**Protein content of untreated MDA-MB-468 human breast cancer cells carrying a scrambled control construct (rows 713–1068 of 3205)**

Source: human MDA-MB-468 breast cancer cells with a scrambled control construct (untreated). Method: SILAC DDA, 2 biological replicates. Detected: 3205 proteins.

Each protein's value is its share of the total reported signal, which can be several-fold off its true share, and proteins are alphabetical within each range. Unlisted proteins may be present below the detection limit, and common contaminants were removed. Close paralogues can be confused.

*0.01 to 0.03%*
ATP-binding cassette sub-family D member 3 (ABCD3) [P28288]; ATP-binding cassette sub-family F member 1 (ABCF1) [Q8NE71]; sn-1-specific diacylglycerol lipase ABHD11 (ABHD11) [Q8NFV4]; Costars family protein ABRACL (ABRACL) [Q9P1F3]; Complex I assembly factor ACAD9, mitochondrial (ACAD9) [Q9H845]; Apoptotic chromatin condensation inducer in the nucleus (ACIN1) [Q9UKV3]; Cytoplasmic aconitate hydratase (ACO1) [P21399]; Acyl-coenzyme A thioesterase 1 (ACOT1) [Q86TX2]; Low molecular weight phosphotyrosine protein phosphatase (ACP1) [P24666]; Long-chain-fatty-acid--CoA ligase 1 (ACSL1) [P33121]; Fatty acid CoA ligase Acsl3 (ACSL3) [O95573]; Beta-actin-like protein 2 (ACTBL2) [Q562R1]; Actin-like protein 6A (ACTL6A) [O96019].
Double-stranded RNA-specific adenosine deaminase (ADAR) [P55265]; Adenylosuccinate lyase (ADSL) [P30566]; Mitochondrial inner membrane m-AAA protease component AFG3L2 (AFG3L2) [Q9Y4W6]; S-adenosylhomocysteine hydrolase-like protein 1 (AHCYL1) [O43865]; Activator of 90 kDa heat shock protein ATPase homolog 1 (AHSA1) [O95433]; Aminoacyl tRNA synthase complex-interacting multifunctional protein 1 (AIMP1) [Q12904]; Aminoacyl tRNA synthase complex-interacting multifunctional protein 2 (AIMP2) [Q13155]; AH receptor-interacting protein (AIP) [O00170]; Aldo-keto reductase family 1 member A1 (AKR1A1) [P14550]; Mitochondrial 10-formyltetrahydrofolate dehydrogenase (ALDH1L2) [Q3SY69]; Annexin A4 (ANXA4) [P09525]; AP-1 complex subunit beta-1 (AP1B1) [Q10567]; AP-1 complex subunit gamma-1 (AP1G1) [O43747].
AP-2 complex subunit alpha-1 (AP2A1) [O95782]; Adipocyte plasma membrane-associated protein (APMAP) [Q9HDC9]; ADP-ribosylation factor 4 (ARF4) [P18085]; ADP-ribosylation factor 5 (ARF5) [P84085]; Rho GDP-dissociation inhibitor 2 (ARHGDIB) [P52566]; Actin-related protein 2/3 complex subunit 2 (ARPC2) [O15144]; Actin-related protein 2/3 complex subunit 3 (ARPC3) [O15145]; Actin-related protein 2/3 complex subunit 4 (ARPC4) [P59998]; Atlastin-3 (ATL3) [Q6DD88]; Sodium/potassium-transporting ATPase subunit beta-1 (ATP1B1) [P05026]; ATP synthase F(1) complex subunit gamma, mitochondrial (ATP5F1C) [P36542]; ATP synthase F(1) complex subunit delta, mitochondrial (ATP5F1D) [P30049]; ATPase inhibitor, mitochondrial (ATP5IF1) [Q9UII2].
ATP synthase F(0) complex subunit g, mitochondrial (ATP5MG) [O75964]; ATP synthase peripheral stalk subunit F6, mitochondrial (ATP5PF) [P18859]; V-type proton ATPase subunit B, brain isoform (ATP6V1B2) [P21281]; Ataxin-10 (ATXN10) [Q9UBB4]; Large proline-rich protein BAG6 (BAG6) [P46379]; Bcl-2-associated transcription factor 1 (BCLAF1) [Q9NYF8]; BH3-interacting domain death agonist (BID) [P55957]; Bleomycin hydrolase (BLMH) [Q13867]; Flavin reductase (NADPH) (BLVRB) [P30043]; 3'(2'),5'-bisphosphate nucleotidase 1 (BPNT1) [O95861]; Ribosome biogenesis protein BRX1 homolog (BRIX1) [Q8TDN6]; Transcription factor BTF3 (BTF3) [P20290]; Mitotic checkpoint protein BUB3 (BUB3) [O43684].
eIF5-mimic protein 2 (BZW1) [Q7L1Q6]; eIF5-mimic protein 1 (BZW2) [Q9Y6E2]; Complement component 1 Q subcomponent-binding protein, mitochondrial (C1QBP) [Q07021]; Chromobox protein homolog 5 (CBX5) [P45973]; Coiled-coil domain-containing protein 50 (CCDC50) [Q8IVM0]; CD9 antigen (CD9) [P21926]; CUGBP Elav-like family member 1 (CELF1) [Q92879]; Coiled-coil-helix-coiled-coil-helix domain-containing protein 2 (CHCHD2/CHCHD2P9) [Q9Y6H1]; MICOS complex subunit MIC19 (CHCHD3) [Q9NX63]; Chromodomain-helicase-DNA-binding protein 4 (CHD4) [Q14839]; Cysteine and histidine-rich domain-containing protein 1 (CHORDC1) [Q9UHD1]; Clathrin light chain A (CLTA) [P09496]; Procollagen galactosyltransferase 1 (COLGALT1) [Q8NBJ5].
Catechol O-methyltransferase (COMT) [P21964]; Coatomer subunit epsilon (COPE) [O14579]; Coatomer subunit gamma-1 (COPG1) [Q9Y678]; Coatomer subunit zeta-1 (COPZ1) [P61923]; Coronin-1C (CORO1C) [Q9ULV4]; Cytochrome c oxidase subunit 5B, mitochondrial (COX5B) [P10606]; Copine-1 (CPNE1) [Q99829]; Copine-3 (CPNE3) [O75131]; Carnitine O-palmitoyltransferase 2, mitochondrial (CPT2) [P23786]; Probable serine carboxypeptidase CPVL (CPVL) [Q9H3G5]; Alpha-crystallin B chain (CRYAB) [P02511]; Cullin-4A (CUL4A) [Q13619]; Protein CutA (CUTA) [O60888].
NADH-cytochrome b5 reductase 3 (CYB5R3) [P00387]; Cytoplasmic FMR1-interacting protein 1 (CYFIP1) [Q7L576]; CYFIP-related Rac1 interactor B (CYRIB) [Q9NUQ9]; Aspartate--tRNA ligase, mitochondrial (DARS2) [Q6PI48]; DAZ-associated protein 1 (DAZAP1) [Q96EP5]; m7GpppX diphosphatase (DCPS) [Q96C86]; Dynactin subunit 1 (DCTN1) [Q14203]; Dynactin subunit 2 (DCTN2) [Q13561]; Protein diaphanous homolog 1 (DIAPH1) [O60610]; Dihydrolipoyllysine-residue succinyltransferase component of 2-oxoglutarate dehydrogenase complex, mitochondrial (DLST) [P36957]; DnaJ homolog subfamily A member 1 (DNAJA1) [P31689]; DnaJ homolog subfamily B member 1 (DNAJB1) [P25685]; Dynamin-1-like protein (DNM1L) [O00429].
DNA (cytosine-5)-methyltransferase 1 (DNMT1) [P26358]; Deoxyuridine 5'-triphosphate nucleotidohydrolase, mitochondrial (DUT) [P33316]; Cytoplasmic dynein 1 intermediate chain 2 (DYNC1I2) [Q13409]; 3-beta-hydroxysteroid-Delta(8),Delta(7)-isomerase (EBP) [Q15125]; Enoyl-CoA delta isomerase 1, mitochondrial (ECI1) [P42126]; Enhancer of mRNA-decapping protein 4 (EDC4) [Q6P2E9]; EF-hand domain-containing protein D1 (EFHD1) [Q9BUP0]; EH domain-containing protein 1 (EHD1) [Q9H4M9]; Eukaryotic translation initiation factor 1 (EIF1) [P41567]; Eukaryotic translation initiation factor 1A, X-chromosomal (EIF1AX/EIF1AY) [P47813]; Eukaryotic translation initiation factor 2 subunit 2 (EIF2S2) [P20042]; Eukaryotic translation initiation factor 3 subunit F (EIF3F) [O00303]; Eukaryotic translation initiation factor 3 subunit M (EIF3M) [Q7L2H7].
Eukaryotic translation initiation factor 4E (EIF4E) [P06730]; Eukaryotic translation initiation factor 5 (EIF5) [P55010]; Eukaryotic translation initiation factor 5B (EIF5B) [O60841]; Elongin-B (ELOB) [Q15370]; Elongin-C (ELOC) [Q15369]; RNA-binding protein EWS (EWSR1) [Q01844]; FAS-associated factor 2 (FAF2) [Q96CS3]; Protein FAM50A (FAM50A) [Q14320]; Ubiquitin-like FUBI-ribosomal protein eS30 fusion protein (FAU) [P62861]; Peptidyl-prolyl cis-trans isomerase FKBP3 (FKBP3) [Q00688]; Fibronectin (FN1) [P02751]; Lysosomal alpha-glucosidase (GAA) [P10253]; UDP-glucose 4-epimerase (GALE) [Q14376].
ATPase GET3 (GET3) [O43681]; Elongation factor G, mitochondrial (GFM1) [Q96RP9]; Glutamine--fructose-6-phosphate aminotransferase [isomerizing] 1 (GFPT1) [Q06210]; Gamma-glutamylcyclotransferase (GGCT) [O75223]; Golgi apparatus protein 1 (GLG1) [Q92896]; Lactoylglutathione lyase (GLO1) [Q04760]; Glutaredoxin-3 (GLRX3) [O76003]; Guanine nucleotide-binding protein G(i) subunit alpha-3 (GNAI3) [P08754]; Guanine nucleotide-binding protein G(I)/G(S)/G(O) subunit gamma-5 (GNG5) [P63218]; Alanine aminotransferase 2 (GPT2) [Q8TD30]; Glyoxylate reductase/hydroxypyruvate reductase (GRHPR) [Q9UBQ7]; GrpE protein homolog 1, mitochondrial (GRPEL1) [Q9HAV7]; Glutathione reductase, mitochondrial (GSR) [P00390].
DnaJ homolog subfamily C member 14 (H0YHG0); Histone H1.5 (H1-5) [P16401]; Histidine--tRNA ligase, cytoplasmic (HARS1) [P12081]; Histone acetyltransferase type B catalytic subunit (HAT1) [O14929]; Host cell factor 1 (HCFC1) [P51610]; Histone deacetylase 1 (HDAC1) [Q13547]; 3-hydroxyisobutyrate dehydrogenase, mitochondrial (HIBADH) [P31937]; HLA class I histocompatibility antigen, B alpha chain (HLA-B) [P01889]; Non-histone chromosomal protein HMG-14 (HMGN1) [P05114]; Heterogeneous nuclear ribonucleoprotein U-like protein 1 (HNRNPUL1) [Q9BUJ2]; Hypoxanthine-guanine phosphoribosyltransferase (HPRT1) [P00492]; 17S U2 SnRNP complex component HTATSF1 (HTATSF1) [O43719]; Intercellular adhesion molecule 1 (ICAM1) [P05362].
Importin-4 (IPO4) [Q8TEX9]; Importin-9 (IPO9) [Q96P70]; Integrin beta-1 (ITGB1) [P05556]; Jupiter microtubule associated homolog 1 (JPT1) [Q9UK76]; Junction plakoglobin (JUP) [P14923]; Importin subunit alpha-7 (KPNA6) [O60684]; Kinectin (KTN1) [Q86UP2]; Kynureninase (KYNU) [Q16719]; Lysosome-associated membrane glycoprotein 2 (LAMP2) [P13473]; La-related protein 1 (LARP1) [Q6PKG0]; LIM and SH3 domain protein 1 (LASP1) [Q14847]; Mitochondrial proton/calcium exchanger protein (LETM1) [O95202]; Leucine-rich repeat-containing protein 47 (LRRC47) [Q8N1G4].
E3 ubiquitin-protein ligase LRSAM1 (LRSAM1) [Q6UWE0]; Putative RNA-binding protein Luc7-like 2 (LUC7L2/FMC1) [Q9Y383]; ADP-ribose glycohydrolase MACROD1 (MACROD1) [Q9BQ69]; Protein mago nashi homolog (MAGOH) [P61326]; Microtubule-associated protein RP/EB family member 1 (MAPRE1) [Q15691]; MARCKS-related protein (MARCKSL1) [P49006]; Methionine adenosyltransferase 2 subunit beta (MAT2B) [Q9NZL9]; DNA replication licensing factor MCM4 (MCM4) [P33991]; DNA replication licensing factor MCM5 (MCM5) [P33992]; Malignant T-cell-amplified sequence 1 (MCTS1) [Q9ULC4]; NAD-dependent malic enzyme, mitochondrial (ME2) [P23368]; Methylthioribose-1-phosphate isomerase (MRI1) [Q9BV20]; DNA mismatch repair protein Msh2 (MSH2) [P43246].
DNA mismatch repair protein Msh6 (MSH6) [P52701]; Monofunctional C1-tetrahydrofolate synthase, mitochondrial (MTHFD1L) [Q6UB35]; Myotrophin (MTPN) [P58546]; Diphosphomevalonate decarboxylase (MVD) [P53602]; Myosin-14 (MYH14) [Q7Z406]; Unconventional myosin-XIX (MYO19) [Q96H55]; Myoferlin (MYOF) [Q9NZM1]; N-alpha-acetyltransferase 15, NatA auxiliary subunit (NAA15) [Q9BXJ9]; N-acetylneuraminate-9-phosphate synthase (NANS) [Q9NR45]; Nucleosome assembly protein 1-like 4 (NAP1L4) [Q99733]; NAD(P)H-hydrate epimerase (NAXE) [Q8NCW5]; Condensin complex subunit 1 (NCAPD2) [Q15021]; NADH dehydrogenase [ubiquinone] 1 alpha subcomplex subunit 5 (NDUFA5) [Q16718].
NADH-ubiquinone oxidoreductase 75 kDa subunit, mitochondrial (NDUFS1) [P28331]; NADH dehydrogenase [ubiquinone] iron-sulfur protein 2, mitochondrial (NDUFS2) [O75306]; NADH dehydrogenase [ubiquinone] iron-sulfur protein 3, mitochondrial (NDUFS3) [O75489]; Ubiquitin-like protein NEDD8 (NEDD8) [Q15843]; Protein Niban 2 (NIBAN2) [Q96TA1]; Protein NipSnap homolog 1 (NIPSNAP1) [Q9BPW8]; Omega-amidase NIT2 (NIT2) [Q9NQR4]; Nucleolar and coiled-body phosphoprotein 1 (NOLC1) [Q14978]; Nucleolar protein 56 (NOP56) [O00567]; Nucleolar protein 58 (NOP58) [Q9Y2X3]; Puromycin-sensitive aminopeptidase (NPEPPS) [P55786]; Sterol-4-alpha-carboxylate 3-dehydrogenase, decarboxylating (NSDHL) [Q15738]; NSFL1 cofactor p47 (NSFL1C) [Q9UNZ2].
RNA cytosine C(5)-methyltransferase NSUN2 (NSUN2) [Q08J23]; Nuclear ubiquitous casein and cyclin-dependent kinase substrate 1 (NUCKS1) [Q9H1E3]; Cleavage and polyadenylation specificity factor subunit 5 (NUDT21) [O43809]; ADP-sugar pyrophosphatase (NUDT5) [Q9UKK9]; Nuclear pore complex protein Nup155 (NUP155) [O75694]; Nuclear pore complex protein Nup93 (NUP93) [Q8N1F7]; Dynamin-like GTPase OPA1, mitochondrial (OPA1) [O60313]; Oxysterol-binding protein 1 (OSBP) [P22059]; Polyadenylate-binding protein 2 (PABPN1/BCL2L2) [Q86U42]; Platelet-activating factor acetylhydrolase IB subunit beta (PAFAH1B1) [P43034]; Serine/threonine-protein kinase PAK 2 (PAK2) [Q13177]; Pterin-4-alpha-carbinolamine dehydratase (PCBD1) [P61457]; 28 kDa heat- and acid-stable phosphoprotein (PDAP1) [Q13442].
Programmed cell death protein 10 (PDCD10) [Q9BUL8]; Programmed cell death protein 6 (PDCD6) [O75340]; Pyruvate dehydrogenase E1 component subunit alpha, somatic form, mitochondrial (PDHA1) [P08559]; Sister chromatid cohesion protein PDS5 homolog B (PDS5B) [Q9NTI5]; Pyridoxal kinase (PDXK) [O00764]; Retrotransposon-derived protein PEG10 (PEG10) [Q86TG7]; Xaa-Pro dipeptidase (PEPD) [P12955]; Prefoldin subunit 2 (PFDN2) [Q9UHV9]; Prefoldin subunit 5 (PFDN5) [Q99471]; Profilin-2 (PFN2) [P35080]; Phosphopentomutase (PGM2) [Q96G03]; Membrane-associated progesterone receptor component 1 (PGRMC1) [O00264]; Protein phosphatase 1G (PPM1G) [O15355].
Protein phosphatase methylesterase 1 (PPME1) [Q9Y570]; Serine/threonine-protein phosphatase PP1-alpha catalytic subunit (PPP1CA) [P62136]; Prolyl endopeptidase (PREP) [P48147]; Proteasome subunit beta type-7 (PSMB7) [Q99436]; 26S proteasome non-ATPase regulatory subunit 10 (PSMD10) [O75832]; 26S proteasome non-ATPase regulatory subunit 4 (PSMD4) [P55036]; 26S proteasome non-ATPase regulatory subunit 6 (PSMD6) [Q15008]; 26S proteasome non-ATPase regulatory subunit 8 (PSMD8) [P48556]; Proteasome activator complex subunit 3 (PSME3) [P61289]; Paraspeckle component 1 (PSPC1) [Q8WXF1]; Pyrroline-5-carboxylate reductase 1, mitochondrial (PYCR1) [P32322]; Pyrroline-5-carboxylate reductase 2 (PYCR2) [Q96C36]; Ras-related protein Rab-10 (RAB10) [P61026].
Ras-related protein Rab-14 (RAB14) [P61106]; Ras-related protein Rab-2A (RAB2A) [P61019]; Ras-related protein Rab-5C (RAB5C) [P51148]; UV excision repair protein RAD23 homolog A (RAD23A) [P54725]; RNA-binding protein Raly (RALY) [Q9UKM9]; Ran GTPase-activating protein 1 (RANGAP1) [P46060]; Ras-related protein Rap-1b (RAP1B/RAP1BL) [P61224]; RNA-binding protein 25 (RBM25) [P49756]; RNA-binding protein 39 (RBM39) [Q14498]; Radixin (RDX) [P35241]; Replication protein A 70 kDa DNA-binding subunit (RPA1) [P27694]; Replication protein A 32 kDa subunit (RPA2) [P15927]; Large ribosomal subunit protein eL29 (RPL29) [P47914].
Large ribosomal subunit protein eL33 (RPL35A) [P18077]; Large ribosomal subunit protein eL42 (RPL36A) [P83881]; Large ribosomal subunit protein eL43 (RPL37A) [P61513]; Large ribosomal subunit protein eL39 (RPL39/RPL39P5) [P62891]; Small ribosomal subunit protein uS14 (RPS29) [P62273]; Ribosome-binding protein 1 (RRBP1) [Q9P2E9]; Ribosomal L1 domain-containing protein 1 (RSL1D1) [O76021]; Reticulon-3 (RTN3) [O95197]; Reticulon-4 (RTN4) [Q9NQC3]; RNA transcription, translation and transport factor protein (RTRAF) [Q9Y224]; Protein S100-A13 (S100A13) [Q99584]; Protein S100-A16 (S100A16) [Q96FQ6]; SUMO-activating enzyme subunit 1 (SAE1) [Q9UBE0].
Scaffold attachment factor B1 (SAFB) [Q15424]; Sorting and assembly machinery component 50 homolog (SAMM50) [Q9Y512]; Sterol carrier protein 2 (SCP2) [P22307]; Secernin-1 (SCRN1) [Q12765]; 45 kDa calcium-binding protein (SDF4) [Q9BRK5]; Protein SEC13 homolog (SEC13) [P55735]; Protein transport protein Sec23B (SEC23B) [Q15437]; Leukocyte elastase inhibitor (SERPINB1) [P30740]; Splicing factor 1 (SF1) [Q15637]; S-phase kinase-associated protein 1 (SKP1) [P63208]; Mitochondrial adenyl nucleotide antiporter SLC25A24 (SLC25A24) [Q6NUK1]; Large neutral amino acids transporter small subunit 1 (SLC7A5) [Q01650]; Schlafen family member 11 (SLFN11/SLFN13) [Q7Z7L1].
Structural maintenance of chromosomes protein 1A (SMC1A) [Q14683]; Structural maintenance of chromosomes protein 2 (SMC2) [O95347]; Structural maintenance of chromosomes protein 3 (SMC3) [Q9UQE7]; Structural maintenance of chromosomes protein 4 (SMC4) [Q9NTJ3]; U1 small nuclear ribonucleoprotein A (SNRPA) [P09012]; U2 small nuclear ribonucleoprotein B'' (SNRPB2) [P08579]; Small nuclear ribonucleoprotein G (SNRPG/SNRPGP15) [P62308]; Sequestosome-1 (SQSTM1) [Q13501]; Spermidine synthase (SRM) [P19623]; Signal recognition particle 14 kDa protein (SRP14) [P37108]; Signal recognition particle subunit SRP68 (SRP68) [Q9UHB9]; Signal recognition particle receptor subunit alpha (SRPRA) [P08240]; Signal recognition particle receptor subunit beta (SRPRB) [Q9Y5M8].
Serine/arginine repetitive matrix protein 2 (SRRM2) [Q9UQ35]; Serrate RNA effector molecule homolog (SRRT) [Q9BXP5]; Serine/arginine-rich splicing factor 10 (SRSF10) [O75494]; Translocon-associated protein subunit alpha (SSR1) [P43307]; Signal transducer and activator of transcription 3 (STAT3) [P40763]; Serine/threonine-protein kinase 26 (STK26) [Q9P289]; Stomatin-like protein 2, mitochondrial (STOML2) [Q9UJZ1]; Dolichyl-diphosphooligosaccharide--protein glycosyltransferase subunit STT3A (STT3A) [P46977]; Succinate--CoA ligase [ADP-forming] subunit beta, mitochondrial (SUCLA2) [Q9P2R7]; Succinate--CoA ligase [ADP/GDP-forming] subunit alpha, mitochondrial (SUCLG1) [P53597]; Protein SGT1 homolog (SUGT1) [Q9Y2Z0]; Small ubiquitin-related modifier 1 (SUMO1) [P63165]; Surfeit locus protein 4 (SURF4) [O15260].
Protein TFG (TFG) [Q92734]; Transmembrane 9 superfamily member 2 (TM9SF2) [Q99805]; Transmembrane emp24 domain-containing protein 10 (TMED10) [P49755]; Tumor protein D52 (TPD52) [P55327]; Tripeptidyl-peptidase 2 (TPP2) [P29144]; Nucleoprotein TPR (TPR) [P12270]; Thyroid receptor-interacting protein 6 (TRIP6) [Q15654]; Translin (TSN) [Q15631]; Thiosulfate sulfurtransferase (TST) [Q16762]; Titin (TTN) [Q8WZ42]; Tubulin alpha-1A chain (TUBA1A/TUBA3D/TUBA3C) [Q71U36]; Tubulin beta-2A chain (TUBB2A) [Q13885]; Twinfilin-2 (TWF2) [Q6IBS0].
Thioredoxin domain-containing protein 17 (TXNDC17) [Q9BRA2]; Thioredoxin-like protein 1 (TXNL1) [O43396]; Ubiquitin-associated protein 2-like (UBAP2L) [Q14157]; SUMO-conjugating enzyme UBC9 (UBE2I) [P63279]; NEDD8-conjugating enzyme Ubc12 (UBE2M) [P61081]; Ubiquitin-conjugating enzyme E2 variant 2 (UBE2V2) [Q15819]; Ubiquilin-1 (UBQLN1) [Q9UMX0]; UBX domain-containing protein 1 (UBXN1) [Q04323]; Uridine 5'-monophosphate synthase (UMPS) [P11172]; Cytochrome b-c1 complex subunit 7 (UQCRB) [P14927]; Cytochrome b-c1 complex subunit Rieske, mitochondrial (UQCRFS1/UQCRFS1P1) [P47985]; Uroporphyrinogen decarboxylase (UROD) [P06132]; General vesicular transport factor p115 (USO1) [O60763].
Ubiquitin carboxyl-terminal hydrolase 9X (USP9X) [Q93008]; Vesicle-associated membrane protein-associated protein B/C (VAPB) [O95292]; Vasodilator-stimulated phosphoprotein (VASP) [P50552]; Synaptic vesicle membrane protein VAT-1 homolog (VAT1) [Q99536]; Vacuolar protein sorting-associated protein 26A (VPS26A) [O75436]; Exportin-T (XPOT) [O43592]; CAAX prenyl protease 1 homolog (ZMPSTE24) [O75844].

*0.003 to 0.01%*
Cytosolic acyl coenzyme A thioester hydrolase (ACOT7) [O00154]; CD44 antigen (CD44) [P16070]; Cytoskeleton-associated protein 5 (CKAP5) [Q14008]; Cytochrome b5 type B (CYB5B) [O43169]; Band 4.1-like protein 1 (EPB41L1) [Q9H4G0]; Glutaryl-CoA dehydrogenase, mitochondrial (GCDH) [Q92947]; Glyoxalase domain-containing protein 4 (GLOD4) [Q9HC38]; Hsp70-binding protein 1 (HSPBP1) [Q9NZL4]; Methionine aminopeptidase 1 (METAP1) [P53582]; Glutathione S-transferase 3, mitochondrial (MGST3) [O14880]; Phosphatidylinositol-binding clathrin assembly protein (PICALM) [Q13492]; Phosphatidylinositol transfer protein beta isoform (PITPNB) [P48739]; Inorganic pyrophosphatase 2, mitochondrial (PPA2) [Q9H2U2]; Pre-mRNA-processing factor 40 homolog A (PRPF40A) [O75400]; Protein transport protein Sec31A (SEC31A) [O94979]; Septin-1 (SEPTIN1) [Q8WYJ6]; Septin-11 (SEPTIN11) [Q9NVA2]; Septin-6 (SEPTIN6) [Q14141]; Mitochondrial 2-oxoglutarate/malate carrier protein (SLC25A11) [Q02978]; Electrogenic aspartate/glutamate antiporter SLC25A13, mitochondrial (SLC25A13) [Q9UJS0]; U5 small nuclear ribonucleoprotein 40 kDa protein (SNRNP40) [Q96DI7]; U2 snRNP-associated SURP motif-containing protein (U2SURP) [O15042]; UDP-glucose:glycoprotein glucosyltransferase 1 (UGGT1) [Q9NYU2]; Vacuolar protein sorting-associated protein 29 (VPS29) [Q9UBQ0].